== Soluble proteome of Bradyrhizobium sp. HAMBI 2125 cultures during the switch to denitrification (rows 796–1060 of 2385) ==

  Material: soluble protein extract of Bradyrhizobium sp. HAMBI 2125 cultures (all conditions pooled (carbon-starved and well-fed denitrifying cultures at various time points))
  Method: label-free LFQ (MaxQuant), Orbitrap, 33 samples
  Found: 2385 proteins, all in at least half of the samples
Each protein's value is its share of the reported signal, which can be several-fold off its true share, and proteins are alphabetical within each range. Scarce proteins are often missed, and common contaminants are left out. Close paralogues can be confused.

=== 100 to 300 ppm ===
  Universal stress protein family, tandem domain (376.73.peg.1019_1)
  Cold shock protein of CSP family (376.73.peg.107_1)
  Glycerol-3-phosphate ABC transporter, substrate-binding protein UgpB (376.73.peg.1221_1)
  hypothetical protein (376.73.peg.1259_1)
  Acetyl-CoA synthetase (EC 6.2.1.1) (376.73.peg.1263_1)
  3-hydroxyisobutyryl-CoA hydrolase (EC 3.1.2.4) (376.73.peg.1265_1)
  Dehydrogenases with different specificities (related to short-chain alcohol dehydrogenases) (376.73.peg.1275_1)
  hypothetical protein (376.73.peg.1310_1)
  hypothetical protein (376.73.peg.1316_1)
  putative phosphoheptose isomerase (376.73.peg.1327_1)
  hypothetical protein (376.73.peg.135_1)
  Putative short-chain dehydrogenase (376.73.peg.1374_1)
  Serine protease (376.73.peg.1379_1)
  Phosphate ABC transporter, periplasmic phosphate-binding protein PstS (TC 3.A.1.7.1) (376.73.peg.13_1)
  hypothetical protein (376.73.peg.1633_1)
  hypothetical protein (376.73.peg.1636_1)
  ABC transporter, substrate-binding protein (cluster 5, nickel/peptides/opines) (376.73.peg.1722_1)
  ABC transporter, substrate-binding protein (cluster 1, maltose/g3p/polyamine/iron) (376.73.peg.1786_1)
  Glutamine--fructose-6-phosphate transaminase (isomerizing), glutaminase subunit (EC 2.6.1.16) (376.73.peg.1811_1)
  Short-chain dehydrogenase/reductase SDR precursor (376.73.peg.1829_1)
  N-acetylneuraminate synthase (EC 2.5.1.56) (376.73.peg.1831_1)
  Formyltetrahydrofolate deformylase (EC 3.5.1.10) (376.73.peg.1850_1)
  ABC transporter, substrate-binding protein (cluster 4, leucine/isoleucine/valine/benzoate) (376.73.peg.1954_1)
  N-acetyl-gamma-glutamyl-phosphate reductase (EC 1.2.1.38) (376.73.peg.1974_1)
  376.73.peg.2044_1
  Hypothetical metal-binding enzyme, YcbL homolog (376.73.peg.2089_1)
  Dienelactone hydrolase family protein (376.73.peg.2131_1)
  Urocanate hydratase (EC 4.2.1.49) (376.73.peg.2151_1)
  Quino(hemo)protein alcohol dehydrogenase, PQQ-dependent (EC 1.1.2.8) (376.73.peg.2179_1)
  hypothetical protein (376.73.peg.2216_1)
  ABC transporter, substrate-binding protein (cluster 1, maltose/g3p/polyamine/iron) (376.73.peg.2281_1)
  hypothetical protein (376.73.peg.2324_1)
  Uncharacterized protein YeaG (376.73.peg.2349_1)
  1,4-alpha-glucan (glycogen) branching enzyme, GH-13-type (EC 2.4.1.18) (376.73.peg.2361_1)
  Uracil phosphoribosyltransferase (EC 2.4.2.9) (376.73.peg.2381_1)
  Probable Co/Zn/Cd efflux system membrane fusion protein (376.73.peg.2469_1)
  hypothetical protein (376.73.peg.2496_1)
  1,2-phenylacetyl-CoA epoxidase, subunit C (EC 1.14.13.149) (376.73.peg.2503_1)
  ABC transporter, substrate-binding protein (cluster 3, basic aa/glutamine/opines) (376.73.peg.2519_1)
  Acetylornithine deacetylase/Succinyl-diaminopimelate desuccinylase and related deacylases (376.73.peg.254_1)
  hypothetical protein (376.73.peg.2554_1)
  MBL-fold metallo-hydrolase superfamily (376.73.peg.2580_1)
  3,4-dihydroxy-2-butanone 4-phosphate synthase (EC 4.1.99.12) / GTP cyclohydrolase II (EC 3.5.4.25) (376.73.peg.2582_1)
  Aspartate aminotransferase (AspB-4) (EC 2.6.1.1) (376.73.peg.2585_1)
  hypothetical protein (376.73.peg.2606_1)
  hypothetical protein (376.73.peg.261_1)
  Universal stress protein UspA and related nucleotide-binding proteins (376.73.peg.2623_1)
  Type I secretion outer membrane protein, TolC family (376.73.peg.2660_1)
  Alpha-2-macroglobulin (376.73.peg.2697_1)
  Uroporphyrinogen III decarboxylase (EC 4.1.1.37) (376.73.peg.2760_1)
  Porphobilinogen deaminase (EC 2.5.1.61) (376.73.peg.2762_1)
  Phosphoglucomutase (EC 5.4.2.2) (376.73.peg.2770_1)
  InterPro IPR006992 COGs COG2159 (376.73.peg.2779_1)
  Indolepyruvate ferredoxin oxidoreductase, alpha and beta subunits (376.73.peg.2815_1)
  4-carboxymuconolactone decarboxylase domain/alkylhydroperoxidase AhpD family core domain protein (376.73.peg.2820_1)
  Glutamate Aspartate transport ATP-binding protein GltL (TC 3.A.1.3.4) (376.73.peg.2822_1)
  Putative peptidase (376.73.peg.2826_1)
  hypothetical protein (376.73.peg.2869_1)
  UPF0337 protein YjbJ (376.73.peg.2875_1)
  hypothetical protein (376.73.peg.2894_1)
  Predicted pyridoxine biosynthesis protein (probably from glycolaldehide) (376.73.peg.2901_1)
  probable reductase (EC 1.1.1-) (376.73.peg.2912_1)
  Gluconolactonase (EC 3.1.1.17) (376.73.peg.2930_1)
  Enoyl-CoA hydratase (EC 4.2.1.17) (376.73.peg.2952_1)
  Peptidase M16-like (376.73.peg.3124_1)
  hypothetical protein (376.73.peg.3130_1)
  hypothetical protein (376.73.peg.3143_1)
  HTH-type transcriptional regulator PetP (376.73.peg.3149_1)
  Histidyl-tRNA synthetase (EC 6.1.1.21) (376.73.peg.3153_1)
  Acyl-CoA thioesterase II (EC 3.1.2.-) (376.73.peg.3220_1)
  Outer membrane lipoprotein carrier protein LolA (376.73.peg.3230_1)
  hypothetical protein (376.73.peg.3239_1)
  Glycine cleavage system H protein (376.73.peg.3243_1)
  Proteins containing SET domain (376.73.peg.3283_1)
  Mitochondrial processing peptidase-like protein (EC 3.4.24.64) (376.73.peg.3317_1)
  polysaccharide export protein (376.73.peg.3413_1)
  hypothetical protein (376.73.peg.3524_1)
  UDP-glucose 6-dehydrogenase (EC 1.1.1.22) (376.73.peg.3531_1)
  Cytochrome oxidase biogenesis protein Sco1/SenC/PrrC, thiol-disulfide reductase involved in Cu(I) insertion into CoxII Cu(A) center (376.73.peg.3548_1)
  ABC transporter, substrate-binding protein (cluster 4, leucine/isoleucine/valine/benzoate) (376.73.peg.3565_1)
  Cytosol aminopeptidase PepA (EC 3.4.11.1) (376.73.peg.3571_1)
  hypothetical protein (376.73.peg.3583_1)
  Ribonuclease D (EC 3.1.26.3) (376.73.peg.3603_1)
  Putative oxidoreductase (376.73.peg.3626_1)
  Squalene---hopene cyclase (EC 5.4.99.17) @ Squalene---hopanol cyclase (EC 4.2.1.129) (376.73.peg.3649_1)
  Squalene-associated FAD-dependent desaturase, HpnE (376.73.peg.3650_1)
  Exporter protein, RND family (376.73.peg.3656_1)
  MotA/TolQ/ExbB proton channel family protein (376.73.peg.3706_1)
  hypothetical protein (376.73.peg.3730_1)
  Acyl CoA:acetate/3-ketoacid CoA transferase, alpha subunit (376.73.peg.3744_1)
  Long-chain-fatty-acid--CoA ligase (EC 6.2.1.3) (376.73.peg.3756_1)
  Amidase family protein SACE_5032 (376.73.peg.3781_1)
  serine protease DO-like precursor (376.73.peg.3803_1)
  Ligand-binding SRPBCC domain protein family (376.73.peg.3833_1)
  3-deoxy-manno-octulosonate cytidylyltransferase (EC 2.7.7.38) (376.73.peg.3858_1)
  Acyl-CoA dehydrogenase, long-chain specific (EC 1.3.8.8) (376.73.peg.3869_1)
  Argininosuccinate lyase (EC 4.3.2.1) (376.73.peg.3891_1)
  Chorismate mutase I (EC 5.4.99.5) (376.73.peg.3908_1)
  hypothetical protein (376.73.peg.3919_1)
  Gamma-glutamyltranspeptidase (EC 2.3.2.2) @ Glutathione hydrolase (EC 3.4.19.13) (376.73.peg.3933_1)
  ATPase associated with various cellular activities, AAA_5 (376.73.peg.3969_1)
  Oxidoreductase, GMC family (376.73.peg.3971_1)
  ABC transporter, substrate-binding protein (cluster 4, leucine/isoleucine/valine/benzoate) (376.73.peg.4049_1)
  Thiamine pyrophosphate-requiring enzymes (376.73.peg.4232_1)
  Threonine synthase (EC 4.2.3.1) (376.73.peg.4236_1)
  Acyl-CoA dehydrogenase (376.73.peg.4247_1)
  Benzoylformate decarboxylase (EC 4.1.1.7) (376.73.peg.4253_1)
  Glutaminyl-tRNA synthetase (EC 6.1.1.18) (376.73.peg.4284_1)
  Acyl-CoA dehydrogenase (376.73.peg.4333_1)
  RidA/YER057c/UK114 superfamily, group 6 (376.73.peg.4367_1)
  Phosphoserine phosphatase (EC 3.1.3.3) (376.73.peg.4384_1)
  Tripartite tricarboxylate transporter TctB family (376.73.peg.4394_1)
  Fumarate hydratase class II (EC 4.2.1.2) (376.73.peg.4398_1)
  Tungstate ABC transporter, substrate-binding protein (376.73.peg.4461_1)
  Lipoprotein releasing system transmembrane protein LolC/LolE (376.73.peg.4478_1)
  Alanine dehydrogenase (EC 1.4.1.1) (376.73.peg.4500_1)
  D-ribulokinase (EC 2.7.1.47) (376.73.peg.4538_1)
  hypothetical protein (376.73.peg.4549_1)
  Methenyltetrahydrofolate cyclohydrolase (EC 3.5.4.9) / Methylenetetrahydrofolate dehydrogenase (NADP+) (EC 1.5.1.5) (376.73.peg.4559_1)
  Mlr4354 like protein (376.73.peg.4581_1)
  376.73.peg.4628_1
  Iron-sulfur cluster assembly ATPase protein SufC (376.73.peg.4630_1)
  Tyrosyl-tRNA synthetase (EC 6.1.1.1) (376.73.peg.4638_1)
  hypothetical protein (376.73.peg.4640_1)
  hypothetical protein (376.73.peg.4694_1)
  Putative dehydrogenase (376.73.peg.4775_1)
  hypothetical protein (376.73.peg.4780_1)
  Hydroxymethylpyrimidine phosphate kinase ThiD (EC 2.7.4.7) (376.73.peg.4818_1)
  Xanthine dehydrogenase family protein, large subunit (376.73.peg.4825_1)
  Putative dehydrogenase (376.73.peg.4834_1)
  Glutamate 5-kinase (EC 2.7.2.11) / RNA-binding C-terminal domain PUA (376.73.peg.483_1)
  hypothetical protein (376.73.peg.4883_1)
  Enoyl-CoA hydratase (EC 4.2.1.17) (376.73.peg.4890_1)
  Hydroxymethylpyrimidine ABC transporter, substrate-binding component (376.73.peg.4907_1)
  Methionine aminopeptidase (EC 3.4.11.18) (376.73.peg.4917_1)
  hypothetical protein (376.73.peg.4966_1)
  SOS-response repressor and protease LexA (EC 3.4.21.88) (376.73.peg.4974_1)
  L-lactate dehydrogenase (376.73.peg.4979_1)
  Anthranilate phosphoribosyltransferase (EC 2.4.2.18) (376.73.peg.4988_1)
  Protein translocase membrane subunit SecG (376.73.peg.4992_1)
  D-alanine--D-alanine ligase (EC 6.3.2.4) (376.73.peg.5011_1)
  UDP-N-acetylenolpyruvoylglucosamine reductase (EC 1.3.1.98) (376.73.peg.5012_1)
  UDP-N-acetylmuramate--L-alanine ligase (EC 6.3.2.8) (376.73.peg.5013_1)
  UDP-N-acetylmuramoylalanine--D-glutamate ligase (EC 6.3.2.9) (376.73.peg.5018_1)
  Methionyl-tRNA synthetase (EC 6.1.1.10) (376.73.peg.5183_1)
  hypothetical protein (376.73.peg.5216_1)
  Probable pyruvate carboxylase (376.73.peg.5225_1)
  Ribosomal large subunit pseudouridine synthase D (EC 5.4.99.23) (376.73.peg.5239_1)
  Alcohol dehydrogenase (Zn-containing) (376.73.peg.5281_1)
  NADH-ubiquinone oxidoreductase chain B (EC 1.6.5.3) (376.73.peg.5328_1)
  ABC transporter, substrate-binding protein (cluster 5, nickel/peptides/opines) (376.73.peg.5352_1)
  Nitric oxide -responding transcriptional regulator NnrA (Crp/Fnr family) (376.73.peg.5381_1)
  Acetyltransferase, GNAT family (376.73.peg.5431_1)
  Phosphoenolpyruvate synthase regulatory protein (376.73.peg.5481_1)
  ATP-dependent hsl protease ATP-binding subunit HslU (376.73.peg.5490_1)
  ATP-dependent protease subunit HslV (EC 3.4.25.2) (376.73.peg.5493_1)
  Phosphoribosylformimino-5-aminoimidazole carboxamide ribotide isomerase (EC 5.3.1.16) (376.73.peg.5497_1)
  Phosphoglucosamine mutase (EC 5.4.2.10) (376.73.peg.5560_1)
  Thioredoxin reductase (EC 1.8.1.9) (376.73.peg.5601_1)
  O-acetylhomoserine sulfhydrylase (EC 2.5.1.49) / O-succinylhomoserine sulfhydrylase (EC 2.5.1.48) (376.73.peg.5619_1)
  Chromosome partition protein smc (376.73.peg.5671_1)
  LemA protein (376.73.peg.5673_1)
  Glutathione S-transferase (EC 2.5.1.18) (376.73.peg.5715_1)
  Topoisomerase IV subunit A (EC 5.99.1.-) (376.73.peg.5771_1)
  Signal peptidase I (EC 3.4.21.89) (376.73.peg.5777_1)
  3-phosphoshikimate 1-carboxyvinyltransferase (EC 2.5.1.19) (376.73.peg.5832_1)
  hypothetical protein (376.73.peg.5837_1)
  Transcriptional regulatory protein PhoP (376.73.peg.5918_1)
  4Fe-4S dicluster domain / Domain of unknown function DUF3470 (376.73.peg.5927_1)
  ABC transporter, substrate-binding protein (cluster 4, leucine/isoleucine/valine/benzoate) (376.73.peg.5940_1)
  ABC transporter, substrate-binding protein (cluster 10, nitrate/sulfonate/bicarbonate) (376.73.peg.5993_1)
  Nitrogen regulation protein NtrX (376.73.peg.6026_1)
  376.73.peg.6035_1
  hypothetical protein (376.73.peg.6049_1)
  Glutathione synthetase (EC 6.3.2.3) (376.73.peg.6059_1)
  Glutathione reductase (EC 1.8.1.7) (376.73.peg.6080_1)
  Glutamate carboxypeptidase (EC 3.4.17.11) (376.73.peg.6087_1)
  Scaffold protein for [4Fe-4S] cluster assembly ApbC, MRP-like (376.73.peg.6095_1)
  Acetylornithine deacetylase/Succinyl-diaminopimelate desuccinylase and related deacylases (376.73.peg.6157_1)
  Oligoendopeptidase F (EC 3.4.24.-) (376.73.peg.6189_1)
  hypothetical protein (376.73.peg.6319_1)
  hypothetical protein (376.73.peg.6326_1)
  Prephenate dehydratase (EC 4.2.1.51) @ Arogenate dehydratase (EC 4.2.1.91) (376.73.peg.6327_1)
  Molybdenum cofactor biosynthesis protein MoaB (376.73.peg.6340_1)
  hypothetical protein (376.73.peg.6380_1)
  Methylmalonyl-CoA mutase large subunit, MutB (EC 5.4.99.2) (376.73.peg.6408_1)
  hypothetical protein (376.73.peg.6473_1)
  hypothetical protein (376.73.peg.6481_1)
  Exodeoxyribonuclease III (EC 3.1.11.2) (376.73.peg.6498_1)
  beta-N-acetylglucosaminidase (EC 3.2.1.52) (376.73.peg.6504_1)
  Segregation and condensation protein A (376.73.peg.6505_1)
  5-nucleotidase SurE (EC 3.1.3.5) (376.73.peg.6512_1)
  Acyl-CoA dehydrogenase (376.73.peg.6519_1)
  Aerobic cobaltochelatase CobT subunit (EC 6.6.1.2) (376.73.peg.6575_1)
  GDP-mannose 4,6-dehydratase (EC 4.2.1.47) (376.73.peg.6618_1)
  Hypothetical lactonase in carbon monoxide dehydrogenase cluster (376.73.peg.6621_1)
  Beta-ketoadipate enol-lactone hydrolase (EC 3.1.1.24) (376.73.peg.6622_1)
  hypothetical protein (376.73.peg.6667_1)
  Chorismate synthase (EC 4.2.3.5) (376.73.peg.6703_1)
  hypothetical protein (376.73.peg.6725_1)
  BUG/TctC family periplasmic protein (376.73.peg.6739_1)
  ATP-DEPENDENT PROTEASE SUBUNIT (376.73.peg.6821_1)
  Ferrichrome-iron receptor (376.73.peg.682_1)
  hypothetical protein (376.73.peg.6862_1)
  Uncharacterized protein YmdB (376.73.peg.6918_1)
  Alanine dehydrogenase (EC 1.4.1.1) (376.73.peg.6928_1)
  Putative dehydrogenase (376.73.peg.6951_1)
  Enoyl-CoA hydratase (EC 4.2.1.17) (376.73.peg.6983_1)
  hypothetical protein (376.73.peg.7018_1)
  Glutathione S-transferase (EC 2.5.1.18) (376.73.peg.7063_1)
  Glutamate--cysteine ligase (EC 6.3.2.2) (376.73.peg.7065_1)
  Undecaprenyl-diphosphatase (EC 3.6.1.27) (376.73.peg.7068_1)
  hypothetical protein (376.73.peg.7095_1)
  Two-component transcriptional response regulator, LuxR family (376.73.peg.7118_1)
  Protein-disulfide isomerase (376.73.peg.7125_1)
  Peptidase, M20/M25/M40 family (376.73.peg.7173_1)
  Bacterial ribosome SSU maturation protein RimP (376.73.peg.7177_1)
  Membrane-bound lytic murein transglycosylase B (376.73.peg.719_1)
  ABC transporter, ATP-binding protein 1 (cluster 4, leucine/isoleucine/valine/benzoate) (376.73.peg.7262_1)
  Beta-ureidopropionase (EC 3.5.1.6) (376.73.peg.7268_1)
  Thiamin-phosphate pyrophosphorylase (EC 2.5.1.3) (376.73.peg.7426_1)
  Possible hypoxanthine oxidase XdhD (EC 1.-.-.-) (376.73.peg.7438_1)
  Acetyltransferase (376.73.peg.7457_1)
  Aspartate carbamoyltransferase (EC 2.1.3.2) (376.73.peg.7481_1)
  Aspartyl-tRNA(Asn) amidotransferase subunit B (EC 6.3.5.6) @ Glutamyl-tRNA(Gln) amidotransferase subunit B (EC 6.3.5.7) (376.73.peg.7508_1)
  Glutamate synthase (376.73.peg.7521_1)
  Acetyl-coenzyme A carboxyl transferase alpha chain (EC 6.4.1.2) (376.73.peg.7525_1)
  Transcriptional regulator, TetR family (376.73.peg.7529_1)
  3-dehydroquinate synthase (EC 4.2.3.4) (376.73.peg.7532_1)
  RNA polymerase sigma factor RpoD (376.73.peg.7549_1)
  hypothetical protein (376.73.peg.7557_1)
  Rhodanese-related sulfurtransferase, 4 domains (376.73.peg.7589_1)
  Precorrin-6Y C(5,15)-methyltransferase [decarboxylating] (EC 2.1.1.132) (376.73.peg.7612_1)
  FIG004453: protein YceG like (376.73.peg.7657_1)
  Ferrichrome-iron receptor (376.73.peg.765_1)
  putative thiolase (376.73.peg.7727_1)
  3-hydroxyacyl-[acyl-carrier-protein] dehydratase, FabZ form (EC 4.2.1.59) (376.73.peg.773_1)
  Uncharacterized protein, Bsl7517 homolog (376.73.peg.7774_1)
  hypothetical protein (376.73.peg.779_1)
  Chromosome partition protein smc (376.73.peg.7827_1)
  Glutathione S-transferase (EC 2.5.1.18) (376.73.peg.7836_1)
  4-diphosphocytidyl-2-C-methyl-D-erythritol kinase (EC 2.7.1.148) (376.73.peg.7840_1)
  hypothetical protein (376.73.peg.7841_1)
  DNA-binding protein HBsu (376.73.peg.7851_1)
  Tripeptide aminopeptidase (EC 3.4.11.4) (376.73.peg.7852_1)
  Spermidine/putrescine import ABC transporter substrate-binding protein PotD (TC 3.A.1.11.1) (376.73.peg.7875_1)
  Acetylspermidine deacetylase (EC 3.5.1.48) (376.73.peg.7886_1)
  376.73.peg.7900_1
  hypothetical protein (376.73.peg.790_1)
  376.73.peg.8107_1
  Cytosine deaminase (EC 3.5.4.1) (376.73.peg.8131_1)
  ABC transporter, substrate-binding protein (cluster 1, maltose/g3p/polyamine/iron) (376.73.peg.816_1)
  Long-chain-fatty-acid--CoA ligase (EC 6.2.1.3) (376.73.peg.8195_1)
  Cobalt/zinc/cadmium efflux RND transporter, membrane fusion protein, CzcB family (376.73.peg.8233_1)
  Dehydrogenase (376.73.peg.8247_1)
  hypothetical protein (376.73.peg.8249_1)
  hypothetical protein (376.73.peg.8297_1)
  Guanylate kinase (EC 2.7.4.8) (376.73.peg.8418_1)
  Acetylornithine deacetylase/Succinyl-diaminopimelate desuccinylase and related deacylases (376.73.peg.8454_1)
  Cell division coordinator CpoB (376.73.peg.8514_1)
  Hydroxymethylpyrimidine ABC transporter, substrate-binding component (376.73.peg.928_1)
  Ferredoxin reductase (376.73.peg.934_1)
  Enoyl-CoA hydratase (EC 4.2.1.17) (376.73.peg.935_1)
  UDP-glucose 4-epimerase (EC 5.1.3.2) (376.73.peg.949_1)
  3-isopropylmalate dehydrogenase (EC 1.1.1.85) (376.73.peg.993_1)